# Homo sapiens PTPNS1 Protein tyrosine phosphatase, non-receptor type substrate 1, isoform CRA_a

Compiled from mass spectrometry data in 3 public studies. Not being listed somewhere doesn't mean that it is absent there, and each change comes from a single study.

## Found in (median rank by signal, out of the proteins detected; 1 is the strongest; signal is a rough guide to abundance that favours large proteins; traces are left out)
• coronary artery smooth muscle cells: no. 1700 of 4000 (1 study)
• craniopharyngioma: no. 2600 of 5300 (1 study)

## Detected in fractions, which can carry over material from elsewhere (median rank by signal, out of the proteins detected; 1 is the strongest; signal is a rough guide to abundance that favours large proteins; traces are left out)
• monocyte-derived macrophages, cell surface: no. 71 of 890 (1 study)